Title: CDHR3 (Cadherin-related family member 3), Homo sapiens

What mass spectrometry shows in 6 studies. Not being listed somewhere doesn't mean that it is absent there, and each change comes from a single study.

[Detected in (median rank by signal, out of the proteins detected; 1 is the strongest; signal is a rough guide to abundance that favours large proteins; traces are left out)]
* colon goblet cells; no. 490 of 6800 (1 study)
* colon organoids; no. 530 of 7500 (1 study)
* transplanted colon organoids; no. 540 of 6700 (1 study)
* ovarian tumor; no. 2000 of 8900 (1 study)
* colorectal tumor; no. 3200 of 10000 (1 study)

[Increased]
* sputum of people with cystic fibrosis; ELX/TEZ/IVA treatment vs baseline before treatment: 4× (n=23)

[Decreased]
* human induced pluripotent stem cells 201B7 vs human dermal fibroblasts HDF1388 in culture; iPSC 201B7 vs parental dermal fibroblasts: quantified only in Fibroblasts (n=3)

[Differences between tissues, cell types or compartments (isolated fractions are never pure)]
* laser-microdissected epithelial cells from human fallopian tube lesions and high-grade serous carcinoma; FOXJ1-positive vs FOXJ1-negative epithelium: 3× higher (n=25)